== Neuronal pentraxin receptor (NPTXR) in Macaca fascicularis ==

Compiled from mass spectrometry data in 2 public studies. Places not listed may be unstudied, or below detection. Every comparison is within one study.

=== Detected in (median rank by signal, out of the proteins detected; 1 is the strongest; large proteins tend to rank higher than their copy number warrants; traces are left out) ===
- cerebral cortex  no. 1900 of 5300 (1 study)
- spinal cord  no. 2000 of 5200 (1 study)

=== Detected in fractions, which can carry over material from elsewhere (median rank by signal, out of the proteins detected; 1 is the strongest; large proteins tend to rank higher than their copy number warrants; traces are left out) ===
- cerebral cortex, synaptosomes  no. 1800 of 7900 (1 study)